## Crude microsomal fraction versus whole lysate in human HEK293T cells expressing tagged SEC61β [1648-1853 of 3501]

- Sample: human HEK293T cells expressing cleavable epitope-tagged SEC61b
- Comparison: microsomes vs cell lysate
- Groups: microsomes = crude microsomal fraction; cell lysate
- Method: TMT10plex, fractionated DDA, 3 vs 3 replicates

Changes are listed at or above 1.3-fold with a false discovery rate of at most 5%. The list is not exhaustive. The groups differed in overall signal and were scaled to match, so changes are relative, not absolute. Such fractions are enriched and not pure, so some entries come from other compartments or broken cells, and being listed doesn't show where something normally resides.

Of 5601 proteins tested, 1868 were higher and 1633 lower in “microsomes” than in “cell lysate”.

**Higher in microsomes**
symbol	protein name	fold	q
ATP6V1H	V-type proton ATPase subunit H	2.1x	0.002
NEXN	Nexilin	2.1x	0.001
TYSND1	Peroxisomal leader peptide-processing protease	2.1x	0.0008
ANKLE2	Ankyrin repeat and LEM domain-containing protein 2	2.1x	0.002
CCDC167	Coiled-coil domain-containing protein 167	2.1x	0.01
DDOST	Dolichyl-diphosphooligosaccharide--protein glycosyltransferase 48 kDa subunit	2.1x	0.003
MAGED1	Melanoma-associated antigen D1	2.1x	0.001
KRR1	KRR1 small subunit processome component homolog	2.1x	0.05
ZDHHC17	Palmitoyltransferase ZDHHC17	2.1x	0.001
DPY19L3	Protein C-mannosyl-transferase DPY19L3	2.1x	0.008
ZMPSTE24	CAAX prenyl protease 1 homolog	2.1x	0.009
ZNF585B	Zinc finger protein 585B	2.1x	0.002
NFXL1	NF-X1-type zinc finger protein NFXL1	2.1x	0.002
WHR1	Winged helix repair factor 1	2.1x	0.003
NBAS	NBAS subunit of NRZ tethering complex	2.1x	0.002
ATL1	Atlastin-1	2.1x	0.007
HACL1	2-hydroxyacyl-CoA lyase 1	2.1x	0.002
SLIT2	Slit homolog 2 protein	2.1x	0.0009
SRP14	Signal recognition particle 14 kDa protein	2.1x	0.008
LRRFIP2	Leucine-rich repeat flightless-interacting protein 2	2.1x	0.003
GOLGA2	Golgin subfamily A member 2	2.1x	0.003
ZNF768	Zinc finger protein 768	2.1x	0.006
RAB35	Ras-related protein Rab-35	2.1x	0.005
SEC62	Translocation protein SEC62	2.1x	0.01
MPDU1	Mannose-P-dolichol utilization defect 1 protein	2.1x	0.009
GRAMD1A	Protein Aster-A	2.1x	0.001
PIGT	GPI-anchor transamidase component PIGT	2.1x	0.001
RIOX2	Ribosomal oxygenase 2	2.1x	0.001
C2CD3	C2 domain-containing protein 3	2.1x	0.0008
SELENOS	Selenoprotein S	2.1x	0.01
MGAT4B	Alpha-1,3-mannosyl-glycoprotein 4-beta-N-acetylglucosaminyltransferase B	2.1x	0.002
SNRPD2	Small nuclear ribonucleoprotein Sm D2	2.1x	0.01
PRRC1	Protein PRRC1	2.1x	0.0004
FAR2	Fatty acyl-CoA reductase 2	2.1x	0.002
TMCC3	Transmembrane and coiled-coil domain protein 3	2.1x	0.002
PRPF8	Pre-mRNA-processing-splicing factor 8	2.1x	0.003
DHRS7	Dehydrogenase/reductase SDR family member 7	2.1x	0.0007
HJURP	Holliday junction recognition protein	2.1x	0.003
TACC1	Transforming acidic coiled-coil-containing protein 1	2x	0.004
GPR89A	Golgi pH regulator A	2x	0.001
HERPUD1	Homocysteine-responsive endoplasmic reticulum-resident ubiquitin-like domain member 1 protein	2x	0.002
SSR1	Translocon-associated protein subunit alpha	2x	0.003
MLEC	Malectin	2x	0.003
PPP1R3F	Protein phosphatase 1 regulatory subunit 3F	2x	0.0009
RAB4A	Ras-related protein Rab-4A	2x	0.001
RCN2	Reticulocalbin-2	2x	0.003
ATG2A	Autophagy-related protein 2 homolog A	2x	0.001
LPCAT2	Lysophosphatidylcholine acyltransferase 2	2x	0.002
CASP8AP2	CASP8-associated protein 2	2x	0.0009
SIGMAR1	Sigma non-opioid intracellular receptor 1	2x	0.02
ATP6V0D2	V-type proton ATPase subunit d 2	2x	0.0009
DKC1	H/ACA ribonucleoprotein complex subunit DKC1	2x	0.005
CROT	Peroxisomal carnitine O-octanoyltransferase	2x	0.0009
RPF1	Ribosome production factor 1	2x	0.01
EHHADH	Peroxisomal bifunctional enzyme	2x	0.0006
CDKAL1	Threonylcarbamoyladenosine tRNA methylthiotransferase	2x	0.002
LAMP2	Lysosome-associated membrane glycoprotein 2	2x	0.0009
SMNDC1	Survival of motor neuron-related-splicing factor 30	2x	0.005
BAG2	BAG family molecular chaperone regulator 2	2x	0.002
EPHX1	Epoxide hydrolase 1	2x	0.002
ISY1	Pre-mRNA-splicing factor ISY1 homolog	2x	0.008
ALG13	UDP-N-acetylglucosamine transferase subunit ALG13	2x	0.001
SNRPB2	U2 small nuclear ribonucleoprotein B''	2x	0.006
TUT7	Terminal uridylyltransferase 7	2x	0.002
GPRC5C	G-protein coupled receptor family C group 5 member C	2x	0.002
MAN1A1	Mannosyl-oligosaccharide 1,2-alpha-mannosidase IA	2x	0.002
CAMLG	Guided entry of tail-anchored proteins factor CAMLG	2x	0.006
SNAP47	Synaptosomal-associated protein 47	2x	0.0009
SNX15	Sorting nexin-15	2x	0.0007
ATP9A	Probable phospholipid-transporting ATPase IIA	2x	0.003
HDDC2	5'-deoxynucleotidase HDDC2	2x	0.001
DNAJB11	DnaJ homolog subfamily B member 11	2x	0.002
HPCAL1	Hippocalcin-like protein 1	2x	0.0008
HLA-A	HLA class I histocompatibility antigen, A alpha chain	2x	0.0009
APMAP	Adipocyte plasma membrane-associated protein	2x	0.004
CST3	Cystatin-C	2x	0.001
UNC5C	Netrin receptor UNC5C	2x	0.002
TMTC3	Protein O-mannosyl-transferase TMTC3	2x	0.005
SYNCRIP	Heterogeneous nuclear ribonucleoprotein Q	2x	0.01
DHRS7B	Dehydrogenase/reductase SDR family member 7B	2x	0.001
HECTD4	Probable E3 ubiquitin-protein ligase HECTD4	2x	0.0007
SRPRA	Signal recognition particle receptor subunit alpha	2x	0.005
DNAJB14	DnaJ homolog subfamily B member 14	2x	0.005
CHP1	Calcineurin B homologous protein 1	2x	0.003
ASPH	Aspartyl/asparaginyl beta-hydroxylase	2x	0.003
LRRC8E	Volume-regulated anion channel subunit LRRC8E	2x	0.001
SEC61beta_bait		2x	0.04
SRPK1	SRSF protein kinase 1	2x	0.003
HSP90B1	Endoplasmin	2x	0.02
CAT	Catalase	2x	0.002
ZNF696	Zinc finger protein 696	2x	0.01
ERH	Enhancer of rudimentary homolog	2x	0.003
SNW1	SNW domain-containing protein 1	2x	0.004
HLA-B	HLA class I histocompatibility antigen, B alpha chain	2x	0.003
KRI1	Protein KRI1 homolog	2x	0.008
HSPA5	Endoplasmic reticulum chaperone BiP	2x	0.003
GPAT4	Glycerol-3-phosphate acyltransferase 4	2x	0.001
KTN1	Kinectin	2x	0.006
GANAB	Neutral alpha-glucosidase AB	2x	0.003
SUMF1	Formylglycine-generating enzyme	2x	0.0009
FTL	Ferritin light chain	2x	0.001
RAB30	Ras-related protein Rab-30	2x	0.004
TPD52L2	Tumor protein D54	2x	0.0007

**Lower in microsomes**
gene	description	fold	q
ARL2	ADP-ribosylation factor-like protein 2	1.7x	0.005
CLASRP	CLK4-associating serine/arginine rich protein	1.7x	0.006
UFD1	Ubiquitin recognition factor in ER-associated degradation protein 1	1.7x	0.002
YWHAE	14-3-3 protein epsilon	1.7x	0.02
SRR	Serine racemase	1.7x	0.01
ANXA5	Annexin A5	1.7x	0.03
FANCE	Fanconi anemia group E protein	1.7x	0.003
SNX9	Sorting nexin-9	1.7x	0.005
METTL13	eEF1A lysine and N-terminal methyltransferase	1.7x	0.006
NCOA2	Nuclear receptor coactivator 2	1.7x	0.004
CYC1	Cytochrome c1, heme protein, mitochondrial	1.7x	0.006
TERF2IP	Telomeric repeat-binding factor 2-interacting protein 1	1.7x	0.002
RABL6	Rab-like protein 6	1.7x	0.003
MAPRE2	Microtubule-associated protein RP/EB family member 2	1.7x	0.004
MITF	Microphthalmia-associated transcription factor	1.7x	0.04
CHEK1	Serine/threonine-protein kinase Chk1	1.7x	0.004
SCRN3	Secernin-3	1.7x	0.01
SAAL1	Protein SAAL1	1.7x	0.002
CCDC102A	Coiled-coil domain-containing protein 102A	1.7x	0.003
SARS1	Serine--tRNA ligase, cytoplasmic	1.7x	0.004
WDHD1	WD repeat and HMG-box DNA-binding protein 1	1.7x	0.002
MASTL	Serine/threonine-protein kinase greatwall	1.7x	0.003
PPIA	Peptidyl-prolyl cis-trans isomerase A	1.6x	0.04
UBE2M	NEDD8-conjugating enzyme Ubc12	1.6x	0.01
APTX	Aprataxin	1.6x	0.007
CCNT1	Cyclin-T1	1.6x	0.002
SHMT1	Serine hydroxymethyltransferase, cytosolic	1.6x	0.002
ANP32D	Acidic leucine-rich nuclear phosphoprotein 32 family member D	1.6x	0.008
DPF2	Zinc finger protein ubi-d4	1.6x	0.006
PTPN11	Tyrosine-protein phosphatase non-receptor type 11	1.6x	0.01
APPL2	DCC-interacting protein 13-beta	1.6x	0.02
CAND1	Cullin-associated NEDD8-dissociated protein 1	1.6x	0.01
CMBL	Carboxymethylenebutenolidase homolog	1.6x	0.05
ZPR1	Zinc finger protein ZPR1	1.6x	0.007
NUDCD3	NudC domain-containing protein 3	1.6x	0.001
PGP	Glycerol-3-phosphate phosphatase	1.6x	0.006
CRK	Adapter molecule crk	1.6x	0.01
TOP3A	DNA topoisomerase 3-alpha	1.6x	0.005
NARS2	Asparaginyl-tRNA synthetase	1.6x	0.01
ASNS	Asparagine synthetase [glutamine-hydrolyzing]	1.6x	0.01
DCUN1D5	DCN1-like protein 5	1.6x	0.01
COX7C	Cytochrome c oxidase subunit 7C, mitochondrial	1.6x	0.01
PRMT6	Protein arginine N-methyltransferase 6	1.6x	0.006
NUDC	Nuclear migration protein nudC	1.6x	0.007
XPO4	Exportin-4	1.6x	0.004
RACGAP1	Rac GTPase-activating protein 1	1.6x	0.002
SNUPN	Snurportin-1	1.6x	0.002
OLFML2A	Olfactomedin-like protein 2A	1.6x	0.02
FCHO2	F-BAR domain only protein 2	1.6x	0.001
PRPF40A	Pre-mRNA-processing factor 40 homolog A	1.6x	0.002
CORO1B	Coronin-1B	1.6x	0.006
RCC1L	RCC1-like G exchanging factor-like protein	1.6x	0.008
UBE2R2	Ubiquitin-conjugating enzyme E2 R2	1.6x	0.005
PRKG1	cGMP-dependent protein kinase 1	1.6x	0.005
PAPOLG	Poly(A) polymerase gamma	1.6x	0.006
TLN1	Talin-1	1.6x	0.009
SH3GLB2	Endophilin-B2	1.6x	0.001
IMPA2	Inositol monophosphatase 2	1.6x	0.003
ACE	Angiotensin-converting enzyme	1.6x	0.007
MIEN1	Migration and invasion enhancer 1	1.6x	0.009
TFG	Protein TFG	1.6x	0.004
MRPS18B	Small ribosomal subunit protein mS40	1.6x	0.004
TTK	Dual specificity protein kinase TTK	1.6x	0.003
NUP37	Nucleoporin Nup37	1.6x	0.004
USP11	Ubiquitin carboxyl-terminal hydrolase 11	1.6x	0.005
ZFHX4	Zinc finger homeobox protein 4	1.6x	0.008
XPO5	Exportin-5	1.6x	0.003
CIAPIN1	Anamorsin	1.6x	0.002
MCM5	DNA replication licensing factor MCM5	1.6x	0.004
WAC	WW domain-containing adapter protein with coiled-coil	1.6x	0.02
UBA1	Ubiquitin-like modifier-activating enzyme 1	1.6x	0.02
RELCH	RAB11-binding protein RELCH	1.6x	0.003
IMPACT	Protein IMPACT	1.6x	0.007
RANBP3	Ran-binding protein 3	1.6x	0.006
DDX5	Probable ATP-dependent RNA helicase DDX5	1.6x	0.02
DHX29	ATP-dependent RNA helicase DHX29	1.6x	0.004
UBE2Q1	Ubiquitin-conjugating enzyme E2 Q1	1.6x	0.003
QTRT2	Queuine tRNA-ribosyltransferase accessory subunit 2	1.6x	0.002
NUP58	Nucleoporin p58/p45	1.6x	0.02
PRMT7	Protein arginine N-methyltransferase 7	1.6x	0.006
ATAD1	Outer mitochondrial transmembrane helix translocase	1.6x	0.01
PCIF1	mRNA (2'-O-methyladenosine-N(6)-)-methyltransferase	1.6x	0.002
PLPBP	Pyridoxal phosphate homeostasis protein	1.6x	0.004
FBXO30	F-box only protein 30	1.6x	0.002
IRF2BPL	Probable E3 ubiquitin-protein ligase IRF2BPL	1.6x	0.009
RAD54B	DNA repair and recombination protein RAD54B	1.6x	0.004
NOSIP	Nitric oxide synthase-interacting protein	1.6x	0.002
UBAC1	Ubiquitin-associated domain-containing protein 1	1.6x	0.003
PMVK	Phosphomevalonate kinase	1.6x	0.004
UBE2V2	Ubiquitin-conjugating enzyme E2 variant 2	1.6x	0.01
PARK7	Parkinson disease protein 7	1.6x	0.03
ZC3H18	Zinc finger CCCH domain-containing protein 18	1.6x	0.02
IPO11	Importin-11	1.6x	0.002
NSMCE1	Non-structural maintenance of chromosomes element 1 homolog	1.6x	0.005
SCYL2	SCY1-like protein 2	1.6x	0.005
CUL4B	Cullin-4B	1.6x	0.009
SHPK	Sedoheptulokinase	1.6x	0.03
CDC34	Ubiquitin-conjugating enzyme E2 R1	1.6x	0.003
AMOTL1	Angiomotin-like protein 1	1.6x	0.002
TIAL1	Nucleolysin TIAR	1.6x	0.003
PPP4C	Serine/threonine-protein phosphatase 4 catalytic subunit	1.6x	0.006
DDX42	ATP-dependent RNA helicase DDX42	1.6x	0.003
ERCC4	DNA repair endonuclease XPF	1.6x	0.002